Lyz1 (Lysozyme C-1), Rattus norvegicus

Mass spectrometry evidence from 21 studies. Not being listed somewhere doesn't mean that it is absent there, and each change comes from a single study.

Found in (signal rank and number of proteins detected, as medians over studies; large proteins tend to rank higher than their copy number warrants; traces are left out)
* kidney tubules  no. 42 of 5900 (1 study)
* NR8383 cells  no. 77 of 6000 (1 study)
* glomerulus  no. 81 of 6200 (1 study)
* kidney  no. 80 of 4000 (6 studies, 17 to 190)
* lung  no. 120 of 5100 (3 studies, 16 to 1200)
* spleen  no. 200 of 2600 (1 study)
* thymus  no. 1000 of 3800 (1 study)
* liver  no. 1500 of 3300 (4 studies, 920 to 2000)
* skeletal muscle  no. 2200 of 3400 (1 study)
* heart  no. 2800 of 4600 (1 study)
* neurointermediate lobe of pituitary  no. 4100 of 6800 (1 study)
* hippocampus  no. 5200 of 8000 (3 studies, 3300 to 6200)

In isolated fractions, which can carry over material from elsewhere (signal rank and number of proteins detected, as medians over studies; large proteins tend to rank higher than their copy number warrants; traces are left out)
* NR8383 macrophages, culture medium  no. 2 of 540 (1 study)
* NR8383 cells, culture medium  no. 2 of 450 (1 study)

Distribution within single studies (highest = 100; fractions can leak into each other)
* lung 100, kidney 45, spleen 18, liver 1, down to brain 1
* kidney 100, lung 95, skeletal muscle 4, testis 2

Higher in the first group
* left ventricle of heart of adult male Wistar rats | LPS-induced septic shock vs saline control | quantified only in septic shock (n=6)
* left ventricular myocardium of adult male Sprague-Dawley rats | 4 h after 13.5 min ischemia-reperfusion vs early time point, without preconditioning | 5.8-fold (n=8)
* hippocampus of young (1.5-month-old) male rats | NHE6 knockout vs wild type | 1.6-fold (n=7)
* hippocampus of 8.5-month-old male rats | NHE6 knockout vs wild type | 1.8-fold (n=7)
* lung tissue of rats | 24 h after oleic acid vs before treatment | 1.6-fold (n=3)

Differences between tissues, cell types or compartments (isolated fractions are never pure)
* Rattus norvegicus | kidney vs liver | quantified only in kidney (n=3)
* Rattus norvegicus | tubules vs glomeruli, after ex vivo perifusion | 3.2-fold higher (n=3)
* Rattus norvegicus | leg muscle vs kidney | 24-fold lower (n=4)
* Rattus norvegicus | testis vs kidney | 49-fold lower (n=4)